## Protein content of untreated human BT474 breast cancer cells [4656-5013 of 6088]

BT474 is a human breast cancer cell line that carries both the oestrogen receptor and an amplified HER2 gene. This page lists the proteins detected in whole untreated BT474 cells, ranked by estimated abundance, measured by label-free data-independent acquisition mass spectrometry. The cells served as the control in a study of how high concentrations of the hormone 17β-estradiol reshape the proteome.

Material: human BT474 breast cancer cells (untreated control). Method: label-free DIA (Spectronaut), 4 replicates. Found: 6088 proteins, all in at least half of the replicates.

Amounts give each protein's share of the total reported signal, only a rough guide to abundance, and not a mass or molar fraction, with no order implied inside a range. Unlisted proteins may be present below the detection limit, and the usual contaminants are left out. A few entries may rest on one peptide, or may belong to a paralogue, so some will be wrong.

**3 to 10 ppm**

| Gene | Name |
| --- | --- |
| ABHD4 | (Lyso)-N-acylphosphatidylethanolamine lipase |
| ABT1 | Activator of basal transcription 1 |
| ACAD10 | Acyl-CoA dehydrogenase family member 10 |
| ACY3 | N-acyl-aromatic-L-amino acid amidohydrolase (carboxylate-forming) |
| ADA | Adenosine deaminase |
| AFG1L | AFG1-like ATPase |
| AFG3L2 | Mitochondrial inner membrane m-AAA protease component AFG3L2 |
| AKAP10 | A-kinase anchor protein 10, mitochondrial |
| ANKRD13D | Ankyrin repeat domain-containing protein 13D |
| APAF1 | Apoptotic protease-activating factor 1 |
| APPBP2 | Amyloid protein-binding protein 2 |
| ARHGEF2 | Rho guanine nucleotide exchange factor 2 |
| ARHGEF26 | Rho guanine nucleotide exchange factor 26 |
| ARL8A | ADP-ribosylation factor-like protein 8A |
| AS3MT | Arsenite methyltransferase |
| ASB9 | Ankyrin repeat and SOCS box protein 9 |
| ASNSD1 | Asparagine synthetase domain-containing protein 1 |
| ASXL2 | Putative Polycomb group protein ASXL2 |
| ATL2 | Atlastin-2 |
| ATN1 | Atrophin-1 |
| ATP5MF | ATP synthase F(0) complex subunit f, mitochondrial |
| ATP5MK | ATP synthase F(0) complex subunit k, mitochondrial |
| ATP7B | Copper-transporting ATPase 2 |
| ATP8B1 | Phospholipid-transporting ATPase IC |
| ATP9A | Probable phospholipid-transporting ATPase IIA |
| ATRN | Attractin |
| AURKB | Aurora kinase B |
| AVEN | Cell death regulator Aven |
| BANP | Protein BANP |
| BCOR | BCL-6 corepressor |
| BDH1 | D-beta-hydroxybutyrate dehydrogenase, mitochondrial |
| BECN1 | Beclin-1 |
| BIN3 | Bridging integrator 3 |
| BMP7 | Bone morphogenetic protein 7 |
| BORCS7 | BLOC-1-related complex subunit 7 |
| BRF1 | Transcription factor IIIB 90 kDa subunit |
| BTBD2 | BTB/POZ domain-containing protein 2 |
| C2orf76 | UPF0538 protein C2orf76 |
| C3orf38 | Uncharacterized protein C3orf38 |
| CAMKK2 | Calcium/calmodulin-dependent protein kinase kinase 2 |
| CAMLG | Guided entry of tail-anchored proteins factor CAMLG |
| CAPG | Macrophage-capping protein |
| CASC3 | Protein CASC3 |
| CASP2 | Caspase-2 |
| CASTOR2 | Cytosolic arginine sensor for mTORC1 subunit 2 |
| CCDC85C | Coiled-coil domain-containing protein 85C |
| CCDC91 | Coiled-coil domain-containing protein 91 |
| CD47 | Leukocyte surface antigen CD47 |
| CDC42BPA | Serine/threonine-protein kinase MRCK alpha |
| CDC42EP4 | Cdc42 effector protein 4 |
| CDK6 | Cyclin-dependent kinase 6 |
| CDKN1B | Cyclin-dependent kinase inhibitor 1B |
| CDYL | Chromodomain Y-like protein |
| CFAP418 | Cilia- and flagella-associated protein 418 |
| CHEK1 | Serine/threonine-protein kinase Chk1 |
| CHP1 | Calcineurin B homologous protein 1 |
| CISD2 | CDGSH iron-sulfur domain-containing protein 2 |
| CIZ1 | Cip1-interacting zinc finger protein |
| CKAP2 | Cytoskeleton-associated protein 2 |
| CMC2 | COX assembly mitochondrial protein 2 homolog |
| CMC4 | Cx9C motif-containing protein 4 |
| CNNM4 | Metal transporter CNNM4 |
| COQ7 | NADPH-dependent 3-demethoxyubiquinone 3-hydroxylase, mitochondrial |
| CORO2A | Coronin-2A |
| COX19 | Cytochrome c oxidase assembly protein COX19 |
| CRADD | Death domain-containing protein CRADD |
| CRTC2 | CREB-regulated transcription coactivator 2 |
| CTTNBP2NL | CTTNBP2 N-terminal-like protein |
| CWC22 | Pre-mRNA-splicing factor CWC22 homolog |
| CXADR | Coxsackievirus and adenovirus receptor |
| CYB5R4 | Cytochrome b5 reductase 4 |
| CYFIP2 | Cytoplasmic FMR1-interacting protein 2 |
| DAD1 | Dolichyl-diphosphooligosaccharide--protein glycosyltransferase subunit DAD1 |
| DCP1A | mRNA-decapping enzyme 1A |
| DDHD2 | Triacylglycerol hydrolase DDHD2 |
| DENND10 | DENN domain-containing protein 10 |
| DENND1A | DENN domain-containing protein 1A |
| DENND1B/DENND1C | DENN domain-containing protein 1B |
| DENND4B | DENN domain-containing protein 4B |
| DHX32 | Putative pre-mRNA-splicing factor ATP-dependent RNA helicase DHX32 |
| DNAJC5 | DnaJ homolog subfamily C member 5 |
| DPH1 | 2-(3-amino-3-carboxypropyl)histidine synthase subunit 1 |
| DPP8 | Dipeptidyl peptidase 8 |
| DTNA | Dystrobrevin alpha |
| DTWD1 | tRNA-uridine aminocarboxypropyltransferase 1 |
| DTX2 | Probable E3 ubiquitin-protein ligase DTX2 |
| DUSP4 | Dual specificity protein phosphatase 4 |
| DVL2 | Segment polarity protein dishevelled homolog DVL-2 |
| EIF1B | Eukaryotic translation initiation factor 1b |
| ELP4 | Elongator complex protein 4 |
| EME1 | Structure-specific endonuclease subunit EME1 |
| ENDOD1 | Endonuclease domain-containing 1 protein |
| EPB41L1 | Band 4.1-like protein 1 |
| ERCC4 | DNA repair endonuclease XPF |
| ERCC5 | DNA excision repair protein ERCC-5 |
| ESPL1 | Separin |
| ETNK1 | Ethanolamine kinase 1 |
| EZH2 | Histone-lysine N-methyltransferase EZH2 |
| FAM110B | Protein FAM110B |
| FAM111B | Serine protease FAM111B |
| FAM120C | Constitutive coactivator of PPAR-gamma-like protein 2 |
| FBXL15 | F-box/LRR-repeat protein 15 |
| FBXL6 | F-box/LRR-repeat protein 6 |
| FBXO45 | F-box/SPRY domain-containing protein 1 |
| FBXO9 | F-box only protein 9 |
| FHIP2B | FHF complex subunit HOOK-interacting protein 2B |
| FHL2 | Four and a half LIM domains protein 2 |
| FIRRM | FIGNL1-interacting regulator of recombination and mitosis |
| FMR1 | Fragile X messenger ribonucleoprotein 1 |
| FPGS | Folylpolyglutamate synthase, mitochondrial |
| FRYL | Protein furry homolog-like |
| FTSJ1 | tRNA (cytidine(32)/guanosine(34)-2'-O)-methyltransferase |
| GALC | Galactocerebrosidase |
| GALNT2 | Polypeptide N-acetylgalactosaminyltransferase 2 |
| GAS7 | Growth arrest-specific protein 7 |
| GDPGP1 | GDP-D-glucose phosphorylase 1 |
| GEMIN8 | Gem-associated protein 8 |
| GGNBP2 | Gametogenetin-binding protein 2 |
| GIT2 | ARF GTPase-activating protein GIT2 |
| GLRX | Glutaredoxin-1 |
| GLUD2 | Glutamate dehydrogenase 2, mitochondrial |
| GMEB1 | Glucocorticoid modulatory element-binding protein 1 |
| GPN2 | GPN-loop GTPase 2 |
| GPN3 | GPN-loop GTPase 3 |
| GRAMD1A | Protein Aster-A |
| GSTM4 | Glutathione S-transferase Mu 4 |
| GTF2H2/GTF2H2C | General transcription factor IIH subunit 2 |
| GTF2H3 | General transcription factor IIH subunit 3 |
| HEATR1 | HEAT repeat-containing protein 1 |
| HELLS | Lymphoid-specific helicase |
| HEMK2 | Methyltransferase HEMK2 |
| HLA-C | HLA class I histocompatibility antigen, C alpha chain |
| HLCS | Biotin--protein ligase |
| HMG20A | High mobility group protein 20A |
| HMGXB4 | HMG domain-containing protein 4 |
| HOMER1 | Homer protein homolog 1 |
| HOMEZ | Homeobox and leucine zipper protein Homez |
| IFT22 | Intraflagellar transport protein 22 homolog |
| IGFBP4 | Insulin-like growth factor-binding protein 4 |
| IL17RA | Interleukin-17 receptor A |
| ITFG2 | KICSTOR complex protein ITFG2 |
| ITGA3 | Integrin alpha-3 |
| KBTBD2 | Kelch repeat and BTB domain-containing protein 2 |
| KBTBD4 | Kelch repeat and BTB domain-containing protein 4 |
| KDF1 | Keratinocyte differentiation factor 1 |
| KHDC4 | KH homology domain-containing protein 4 |
| KHNYN | Protein KHNYN |
| KIF15 | Kinesin-like protein KIF15 |
| KIF20A | Kinesin-like protein KIF20A |
| KNOP1 | Lysine-rich nucleolar protein 1 |
| KTI12 | Protein KTI12 homolog |
| LDLRAP1 | Low density lipoprotein receptor adapter protein 1 |
| LENG1 | Leukocyte receptor cluster member 1 |
| LPIN2 | Phosphatidate phosphatase LPIN2 |
| LTO1 | Protein LTO1 homolog |
| LZTR1 | Leucine-zipper-like transcriptional regulator 1 |
| MAIP1 | m-AAA protease-interacting protein 1, mitochondrial |
| MALT1 | Mucosa-associated lymphoid tissue lymphoma translocation protein 1 |
| MAP2K7 | Dual specificity mitogen-activated protein kinase kinase 7 |
| MAP7D1 | MAP7 domain-containing protein 1 |
| MARVELD2 | MARVEL domain-containing protein 2 |
| MEAK7 | MTOR-associated protein MEAK7 |
| MED21 | Mediator of RNA polymerase II transcription subunit 21 |
| MED31 | Mediator of RNA polymerase II transcription subunit 31 |
| MED9 | Mediator of RNA polymerase II transcription subunit 9 |
| METTL18 | Histidine protein methyltransferase 1 homolog |
| METTL2B | tRNA N(3)-cytidine methyltransferase METTL2B |
| MGA | MAX gene-associated protein |
| MGMT | Methylated-DNA--protein-cysteine methyltransferase |
| MIA2 | Melanoma inhibitory activity protein 2 |
| MICALL2 | MICAL-like protein 2 |
| MIF4GD | MIF4G domain-containing protein |
| MKLN1 | Muskelin |
| MKNK1 | MAP kinase-interacting serine/threonine-protein kinase 1 |
| MMADHC | Cobalamin trafficking protein CblD |
| MORC3 | MORC family CW-type zinc finger protein 3 |
| MORF4L1 | Mortality factor 4-like protein 1 |
| MOSPD2 | Motile sperm domain-containing protein 2 |
| MPPED2 | Metallophosphoesterase MPPED2 |
| MRPL52 | Large ribosomal subunit protein mL52 |
| MRPL55 | Large ribosomal subunit protein mL55 |
| MSH3 | DNA mismatch repair protein Msh3 |
| MSL2 | E3 ubiquitin-protein ligase MSL2 |
| MT1X | Metallothionein-1X |
| MTERF4 | Transcription termination factor 4, mitochondrial |
| MTG2 | Mitochondrial ribosome-associated GTPase 2 |
| MTHFR | Methylenetetrahydrofolate reductase (NADPH) |
| MTHFSD | Methenyltetrahydrofolate synthase domain-containing protein |
| MTMR3 | Phosphatidylinositol-3,5-bisphosphate 3-phosphatase MTMR3 |
| MTMR9 | Myotubularin-related protein 9 |
| MVB12B | Multivesicular body subunit 12B |
| NAA38 | N-alpha-acetyltransferase 38, NatC auxiliary subunit |
| NCAPH2 | Condensin-2 complex subunit H2 |
| NDUFB10 | NADH dehydrogenase [ubiquinone] 1 beta subcomplex subunit 10 |
| NDUFS7 | NADH dehydrogenase [ubiquinone] iron-sulfur protein 7, mitochondrial |
| NF2 | Merlin |
| NFIC | Nuclear factor 1 C-type |
| NHLRC3 | NHL repeat-containing protein 3 |
| NMI | N-myc-interactor |
| NMRK1 | Nicotinamide riboside kinase 1 |
| NMT2 | Glycylpeptide N-tetradecanoyltransferase 2 |
| NOTCH2 | Neurogenic locus notch homolog protein 2 |
| NOTCH3 | Neurogenic locus notch homolog protein 3 |
| NSD2 | Histone-lysine N-methyltransferase NSD2 |
| NSMAF | Protein FAN |
| NSUN6 | tRNA (cytosine(72)-C(5))-methyltransferase NSUN6 |
| NT5DC3 | 5'-nucleotidase domain-containing protein 3 |
| NTAQ1 | Protein N-terminal glutamine amidohydrolase |
| NTHL1 | Endonuclease III-like protein 1 |
| NUDT18 | 8-oxo-dGDP phosphatase NUDT18 |
| OXNAD1 | Oxidoreductase NAD-binding domain-containing protein 1 |
| P3H1 | Prolyl 3-hydroxylase 1 |
| PARP12 | Protein mono-ADP-ribosyltransferase PARP12 |
| PARVB | Beta-parvin |
| PCBP4 | Poly(rC)-binding protein 4 |
| PCNT | Pericentrin |
| PFKFB4 | 6-phosphofructo-2-kinase/fructose-2,6-bisphosphatase 4 |
| PHB1 | Prohibitin 1 |
| PHB2 | Prohibitin-2 |
| PHF6 | PHD finger protein 6 |
| PI4KB | Phosphatidylinositol 4-kinase beta |
| PIK3CB | Phosphatidylinositol 4,5-bisphosphate 3-kinase catalytic subunit beta isoform |
| PKIA | cAMP-dependent protein kinase inhibitor alpha |
| PLEKHD1 | Pleckstrin homology domain-containing family D member 1 |
| PNPLA4 | Patatin-like phospholipase domain-containing protein 4 |
| POGK | Pogo transposable element with KRAB domain |
| POM121C/POM121 | Nuclear envelope pore membrane protein POM 121C |
| POP5 | Ribonuclease P/MRP protein subunit POP5 |
| POT1 | Protection of telomeres protein 1 |
| PPCDC | Phosphopantothenoylcysteine decarboxylase |
| PPP1R12C | Protein phosphatase 1 regulatory subunit 12C |
| PPP1R9A | Neurabin-1 |
| PPP2R5B | Serine/threonine-protein phosphatase 2A 56 kDa regulatory subunit beta isoform |
| PRPF18 | Pre-mRNA-splicing factor 18 |
| PRXL2A | Peroxiredoxin-like 2A |
| PTGFRN | Prostaglandin F2 receptor negative regulator |
| PTOV1 | Prostate tumor-overexpressed gene 1 protein |
| PTPRA | Receptor-type tyrosine-protein phosphatase alpha |
| PTTG1IP | Pituitary tumor-transforming gene 1 protein-interacting protein |
| PYGM | Glycogen phosphorylase, muscle form |
| RAB17 | Ras-related protein Rab-17 |
| RAB19 | Ras-related protein Rab-19 |
| RAB29 | Ras-related protein Rab-7L1 |
| RAB8A | Ras-related protein Rab-8A |
| RABL2A/RABL2B | Rab-like protein 2A |
| RACGAP1 | Rac GTPase-activating protein 1 |
| RAPH1 | Ras-associated and pleckstrin homology domains-containing protein 1 |
| RBBP8NL | RBBP8 N-terminal-like protein |
| RBMS1 | RNA-binding motif, single-stranded-interacting protein 1 |
| RECQL5 | ATP-dependent DNA helicase Q5 |
| RER1 | Protein RER1 |
| RETSAT | All-trans-retinol 13,14-reductase |
| RHOT2 | Mitochondrial Rho GTPase 2 |
| RIN1 | Ras and Rab interactor 1 |
| RNASEL | 2-5A-dependent ribonuclease |
| RNF113A | E3 ubiquitin-protein ligase RNF113A |
| RNF126 | E3 ubiquitin-protein ligase RNF126 |
| RNF13 | E3 ubiquitin-protein ligase RNF13 |
| RNF169 | E3 ubiquitin-protein ligase RNF169 |
| RNF25 | E3 ubiquitin-protein ligase RNF25 |
| RPAP2 | Putative RNA polymerase II subunit B1 CTD phosphatase RPAP2 |
| RPL7L1 | Ribosomal protein uL30-like |
| RPN2 | Dolichyl-diphosphooligosaccharide--protein glycosyltransferase subunit 2 |
| RPP25 | Ribonuclease P protein subunit p25 |
| RRAS2 | Ras-related protein R-Ras2 |
| RSBN1L | Lysine-specific demethylase RSBN1L |
| RSPRY1 | RING finger and SPRY domain-containing protein 1 |
| RYBP | RING1 and YY1-binding protein |
| SAMD4B | Protein Smaug homolog 2 |
| SCAF1 | Splicing factor, arginine/serine-rich 19 |
| SCAMP3 | Secretory carrier-associated membrane protein 3 |
| SCCPDH | Saccharopine dehydrogenase-like oxidoreductase |
| SEC14L2 | SEC14-like protein 2 |
| SECISBP2 | Selenocysteine insertion sequence-binding protein 2 |
| SERINC3 | Serine incorporator 3 |
| SETD2 | Histone-lysine N-methyltransferase SETD2 |
| SETMAR | Histone-lysine N-methyltransferase SETMAR |
| SIPA1L1 | Signal-induced proliferation-associated 1-like protein 1 |
| SLC25A3 | Solute carrier family 25 member 3 |
| SLC39A11 | Zinc transporter ZIP11 |
| SLC44A2 | Choline transporter-like protein 2 |
| SLC9A1 | Sodium/hydrogen exchanger 1 |
| SMAD5 | Mothers against decapentaplegic homolog 5 |
| SMC6 | Structural maintenance of chromosomes protein 6 |
| SMPDL3B | Acid sphingomyelinase-like phosphodiesterase 3b |
| SMUG1 | Single-strand selective monofunctional uracil DNA glycosylase |
| SNX24 | Sorting nexin-24 |
| SNX7 | Sorting nexin-7 |
| SOS1 | Son of sevenless homolog 1 |
| SPATS2 | Spermatogenesis-associated serine-rich protein 2 |
| SPC25 | Kinetochore protein Spc25 |
| SPCS2 | Signal peptidase complex subunit 2 |
| SPDEF | SAM pointed domain-containing Ets transcription factor |
| SPEN | Msx2-interacting protein |
| SPTY2D1 | Protein SPT2 homolog |
| SRC | Proto-oncogene tyrosine-protein kinase Src |
| SRPRB | Signal recognition particle receptor subunit beta |
| ST14 | Suppressor of tumorigenicity 14 protein |
| STARD7 | StAR-related lipid transfer protein 7, mitochondrial |
| STK38L | Serine/threonine-protein kinase 38-like |
| SUFU | Suppressor of fused homolog |
| TACC2 | Transforming acidic coiled-coil-containing protein 2 |
| TACSTD2 | Tumor-associated calcium signal transducer 2 |
| TANGO2 | Transport and Golgi organization protein 2 homolog |
| TASOR | Protein TASOR |
| TBC1D20 | TBC1 domain family member 20 |
| TBC1D2B | TBC1 domain family member 2B |
| THADA | tRNA (32-2'-O)-methyltransferase regulator THADA |
| TLK2 | Serine/threonine-protein kinase tousled-like 2 |
| TMBIM1 | Protein lifeguard 3 |
| TMED1 | Transmembrane emp24 domain-containing protein 1 |
| TMED8 | Protein TMED8 |
| TMEM209 | Transmembrane protein 209 |
| TMEM237 | Transmembrane protein 237 |
| TMEM258 | Dolichyl-diphosphooligosaccharide--protein glycosyltransferase subunit TMEM258 |
| TNRC6B | Trinucleotide repeat-containing gene 6B protein |
| TONSL | Tonsoku-like protein |
| TRIM21 | E3 ubiquitin-protein ligase TRIM21 |
| TRIM26 | Tripartite motif-containing protein 26 |
| TRIM47 | E3 ubiquitin-protein ligase TRIM47 |
| TRIT1 | tRNA dimethylallyltransferase |
| TRMT10A | tRNA methyltransferase 10 homolog A |
| TRMT1L | tRNA (guanine(27)-N(2))-dimethyltransferase |
| TRMT2A | tRNA (uracil-5-)-methyltransferase homolog A |
| TSEN54 | tRNA-splicing endonuclease subunit Sen54 |
| TTL | Tubulin--tyrosine ligase |
| TUBGCP4 | Gamma-tubulin complex component 4 |
| TUT7 | Terminal uridylyltransferase 7 |
| UBAC2 | Ubiquitin-associated domain-containing protein 2 |
| UBALD1 | UBA-like domain-containing protein 1 |
| UBAP1 | Ubiquitin-associated protein 1 |
| UBXN2A | UBX domain-containing protein 2A |
| UFSP2 | Ufm1-specific protease 2 |
| ULK1 | Serine/threonine-protein kinase ULK1 |
| UNC119 | Protein unc-119 homolog A |
| UQCRB | Cytochrome b-c1 complex subunit 7 |
| URB1 | Nucleolar pre-ribosomal-associated protein 1 |
| URB2 | Unhealthy ribosome biogenesis protein 2 homolog |
| USP25 | Ubiquitin carboxyl-terminal hydrolase 25 |
| UTP20 | Small subunit processome component 20 homolog |
| UTP4 | U3 small nucleolar RNA-associated protein 4 homolog |
| VRK2 | Serine/threonine-protein kinase VRK2 |
| WDR3 | WD repeat-containing protein 3 |
| WDR83 | WD repeat domain-containing protein 83 |
| WLS | Protein wntless homolog |
| XRCC3 | DNA repair protein XRCC3 |
| YAE1 | Protein YAE1 homolog |
| YAF2 | YY1-associated factor 2 |
| YIPF6 | Protein YIPF6 |
| YTHDC1 | YTH domain-containing protein 1 |
| ZBED6 | Zinc finger BED domain-containing protein 6 |
| ZCCHC2 | Zinc finger CCHC domain-containing protein 2 |
| ZDHHC5 | Palmitoyltransferase ZDHHC5 |
| ZFYVE1 | Zinc finger FYVE domain-containing protein 1 |
| ZMAT2 | Zinc finger matrin-type protein 2 |
| ZNF316 | Zinc finger protein 316 |
| ZNF318 | Zinc finger protein 318 |
| ZNG1F/ZNG1C/ZNG1E/… | Zinc-regulated GTPase metalloprotein activator 1F |